Title: DUS2 (tRNA-dihydrouridine(20) synthase [NAD(P)+]-like) in Homo sapiens (entries 1 to 150 of 301)

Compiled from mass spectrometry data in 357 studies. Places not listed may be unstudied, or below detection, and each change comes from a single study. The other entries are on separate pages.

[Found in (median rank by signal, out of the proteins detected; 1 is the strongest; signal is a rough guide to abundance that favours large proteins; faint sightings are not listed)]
  HEK293 Flp-In cells; #470 of 8400 (1 study)
  soleus muscle; #1200 of 5800 (1 study)
  JJN-3 cells; #1800 of 8400 (1 study)
  T2 cells; #1400 of 4700 (1 study)
  RC-K8 cells; #2100 of 7800 (1 study)
  NCI-H1568 cells; #2000 of 7200 (1 study)
  UM-UC-3 cells; #1800 of 5200 (1 study)
  MO3.13 cells; #1200 of 2000 (1 study)
  heart left ventricle; #1700 of 4300 (2 studies, 1300 to 2200)
  cervical squamous cell carcinoma cells; #2200 of 6300 (1 study)
  limbal epithelial stem cells; #1800 of 4100 (1 study)
  urothelial cells; #2400 of 7500 (1 study)
  MCF7 and T47D cells; #2400 of 7400 (1 study)
  urothelial cells (Homo sapiens with BK polyomavirus); #2500 of 7500 (1 study)
  iPSC-derived midbrain progenitor cells; #2300 of 6700 (1 study)
  A549 cells (Homo sapiens with Simian adenovirus Y25 with Severe acute respiratory syndrome coronavirus 2); #2300 of 6400 (1 study)
  Caco-2 cells; #2400 of 6800 (3 studies, 1200 to 3200)
  U-87 MG cells; #2600 of 7900 (2 studies, 2200 to 3000)
  cultured breast cell line; #2700 of 6900 (1 study)
  LS1034 cells; #2900 of 7900 (1 study)
  A549-hACE2 cells; #2700 of 6700 (1 study)
  SK-MEL-28 cells; #3500 of 11000 (1 study)
  U2OS cells; #2700 of 6700 (9 studies, middle half 1800 to 2900)
  colon cancer cells; #2600 of 6100 (1 study)
  cancer cell lines; #2800 of 6900 (2 studies, 2200 to 3400)
  GSC456 glioblastoma stem cells; #2800 of 7000 (1 study)
  1321N1 cells; #3500 of 11000 (1 study)
  A549 cells (Homo sapiens with Influenza A virus); #3100 of 8600 (3 studies, 2900 to 5200)
  A549-hACE2 cells (Homo sapiens with Severe acute respiratory syndrome coronavirus 2); #2800 of 6700 (1 study)
  lymphoma cell lines; #3200 of 9100 (1 study)
  RKO cells; #2800 of 7000 (5 studies, 2100 to 3500)
  LP-1 cells; #3100 of 8100 (1 study)
  embryoid bodies; #3000 of 7200 (1 study)
  blastocyst; #2700 of 5800 (1 study)
  BT-20 cells; #2800 of 6000 (2 studies, 2600 to 2900)
  LS180 cells; #3700 of 11000 (1 study)
  choroid plexus organoids; #2900 of 6300 (1 study)
  HaCaT cells; #3300 of 8400 (3 studies, 3300 to 4300)
  NCI-H929 cells; #3400 of 8500 (1 study)
  OCI-AML2 cells; #2400 of 4400 (1 study)
  KM12SM cells; #3000 of 6700 (1 study)
  SW620 cells; #3000 of 6800 (3 studies, 2300 to 3300)
  EBC-1 cells; #3100 of 7100 (1 study)
  143B cells; #2500 of 4500 (1 study)
  Calu-3 cells (Homo sapiens with Severe acute respiratory syndrome coronavirus 2); #3200 of 7400 (3 studies, 2500 to 4800)
  foreskin fibroblasts; #3200 of 7200 (1 study)
  Caco-2 cells (Homo sapiens with Severe acute respiratory syndrome coronavirus 2); #3200 of 7400 (1 study)
  umbilical vein endothelial cells; #3000 of 6500 (1 study)
  HMy2.C1R cells; #3300 of 7700 (1 study)
  A549 cells; #3200 of 7100 (20 studies, middle half 2500 to 3700)
  HCT-15 cells; #2800 of 5400 (1 study)
  hTERT RPE-1 cells; #3400 of 7800 (2 studies, 2300 to 4400)
  melanoma cells; #3300 of 7400 (1 study)
  trophectoderm-like cells; #3600 of 8600 (1 study)
  LM2 cells; #3300 of 7100 (1 study)
  NCI-H1975 cells; #3500 of 7900 (1 study)
  OPM-2 cells; #3500 of 8100 (1 study)
  fibroblasts (Homo sapiens with Human betaherpesvirus 5); #3200 of 6900 (1 study)
  HCC1937 cells; #2500 of 4100 (1 study)
  MCF-7 cells; #3300 of 6900 (15 studies, middle half 2600 to 4000)
  cancer-associated fibroblasts; #3100 of 6400 (1 study)
  PC-3 cells; #3400 of 7600 (3 studies, 3300 to 4800)
  HMC3 cells; #3600 of 8100 (2 studies, 2300 to 4800)
  H441 cells; #3500 of 7700 (2 studies, 3400 to 3600)
  HFFF-TERT fibroblasts (Homo sapiens with human cytomegalovirus); #3400 of 7300 (1 study)
  cerebral organoids; #3400 of 6800 (3 studies, 2500 to 4200)
  Huh7 cells; #3700 of 8200 (5 studies, 2900 to 4500)
  induced pluripotent stem cells; #3600 of 7900 (8 studies, middle half 3100 to 4100)
  glioblastoma cells; #3800 of 8700 (2 studies, 2300 to 5400)
  colorectal cancer organoids; #3300 of 6200 (1 study)
  MCF10A cells; #3500 of 7200 (5 studies, 2700 to 4300)
  iPSC-derived neurons; #3800 of 8200 (2 studies, 3000 to 4600)
  MIA PaCa-2 cells; #3400 of 6500 (6 studies, 2600 to 3900)
  NALM-6 cells; #3800 of 8100 (1 study)
  KM12 cells; #3100 of 5500 (2 studies, 2900 to 3300)
  Kasumi-1 cells; #2800 of 4300 (2 studies, 2700 to 2800)
  kidney tubular epithelial cells; #4000 of 9200 (1 study)
  Huh7 cells (Homo sapiens with Severe acute respiratory syndrome coronavirus 2); #3700 of 7600 (1 study)
  mammary epithelial and breast cancer cell lines; #2800 of 4300 (1 study)
  EGI-1 cells; #3200 of 5800 (1 study)
  HCT116 cells; #3500 of 6700 (16 studies, middle half 3100 to 4000)
  bone marrow mesenchymal stem cells; #3600 of 7100 (1 study)
  osteosarcoma cells; #3600 of 7100 (1 study)
  THP-1 cells; #3400 of 6400 (1 study)
  BLM cells; #3700 of 7700 (1 study)
  T-REx-293 cells; #4000 of 8900 (1 study)
  OVCAR-8 cells; #3400 of 6300 (2 studies, 3300 to 3500)
  iPSC-derived cortical neurons; #2900 of 4600 (1 study)
  BE(2)-C cells; #3700 of 7400 (1 study)
  PSN1 cells; #4100 of 8900 (1 study)
  Hs 578T cells; #3200 of 5500 (1 study)
  HT-29 cells; #3900 of 8300 (4 studies, 3800 to 5400)
  MOLM-13 cells; #3500 of 6600 (2 studies, 2100 to 4900)
  LGG275 astrocytoma cells; #3200 of 5300 (1 study)
  1BR3-hTERT cells; #3700 of 7400 (1 study)
  pancreatic stellate cells; #2800 of 4200 (1 study)
  SK-N-BE(2) cells; #3800 of 7600 (1 study)
  HEK293T cells (Homo sapiens with Severe acute respiratory syndrome coronavirus 2); #3200 of 5200 (1 study)
  prostate cancer cells; #4300 of 9600 (1 study)
  A-498 cells; #3800 of 7400 (1 study)
  A549-ACE2 cells; #3400 of 6000 (2 studies, 3100 to 3700)
  293T cells; #3800 of 7600 (1 study)
  renal proximal tubular epithelial cells; #3800 of 7500 (1 study)
  HaCaT cells (Homo sapiens with Human alphaherpesvirus 1); #3400 of 5800 (1 study)
  cortical organoids; #3500 of 6100 (1 study)
  HAP1 cells; #3800 of 7200 (7 studies, 3100 to 5000)
  293T cells (Homo sapiens with Severe acute respiratory syndrome coronavirus 2); #3900 of 7600 (1 study)
  MDA-MB-468 cells; #4100 of 8200 (2 studies, 3400 to 4700)
  renal proximal tubular epithelial cells (Homo sapiens with BK polyomavirus); #3900 of 7500 (1 study)
  fibroblasts; #3700 of 6800 (1 study)
  Panc 10.05 cells; #3400 of 5500 (1 study)
  Calu-3 cells; #3900 of 7400 (2 studies, 3000 to 4900)
  HEK293T cells; #3900 of 7200 (17 studies, middle half 3300 to 4300)
  GP2d cells; #3600 of 6200 (1 study)
  U937 cells; #3700 of 6400 (3 studies, 2900 to 4800)
  SW1463 cells; #4300 of 8600 (1 study)
  A549-ACE2 cells (Homo sapiens with Severe acute respiratory syndrome coronavirus 2); #3600 of 6000 (2 studies, 3200 to 3900)
  Jurkat cells; #3900 of 7100 (10 studies, middle half 3400 to 4300)
  THP-1 macrophages; #3400 of 5500 (1 study)
  NCI-H2030 cells; #3500 of 5600 (2 studies, 3200 to 3700)
  MD55A3 cells; #4100 of 7700 (1 study)
  CD4+ T cells; #4100 of 7700 (2 studies, 3800 to 4400)
  22Rv1 cells; #3800 of 6700 (3 studies, 3400 to 4300)
  SW1990 cells; #3900 of 7000 (1 study)
  OCI-Ly1 cells; #4100 of 7900 (1 study)
  embryonic stem cells; #4200 of 8100 (4 studies, 3700 to 4900)
  PANC-1 cells; #4100 of 7800 (3 studies, 4000 to 5300)
  U1 cells (Homo sapiens with Human immunodeficiency virus 1); #3800 of 6400 (1 study)
  A431 cells; #3700 of 6200 (2 studies, 2900 to 4400)
  MM.1S cells; #3900 of 7000 (3 studies, 2800 to 4200)
  MDA-MB-231-LM2 cells; #3500 of 5600 (1 study)
  HEK293 cells; #4000 of 7300 (19 studies, middle half 3500 to 4400)
  BT-474 cells; #3700 of 6100 (3 studies, 3300 to 3900)
  SK-BR-3 cells; #3500 of 5600 (1 study)
  QBI-293 cells; #3900 of 7000 (1 study)
  T47D cells; #3600 of 5900 (3 studies, 2800 to 3700)
  ARPE-19 cells; #4300 of 8300 (1 study)
  OECM-1 cells; #3900 of 6700 (1 study)
  RCC4 cells; #3800 of 6300 (1 study)
  SCaBER cells; #3500 of 5400 (1 study)
  HCCLM3 cells; #3600 of 5800 (1 study)
  prostate cancer organoids; #4000 of 7100 (1 study)
  K562 cells; #4200 of 7700 (9 studies, middle half 3200 to 4400)
  MelJuSo cells; #3900 of 6700 (1 study)
  KM12L4a cells; #3600 of 5600 (1 study)
  A375 cells; #4100 of 7400 (6 studies, 1500 to 5200)
  KM12C cells; #4000 of 6800 (1 study)
  giant cell tumor of bone cells; #4100 of 7000 (1 study)
  K029A cells; #3900 of 6300 (1 study)
  stem cell-derived cerebral organoids; #3700 of 5600 (1 study)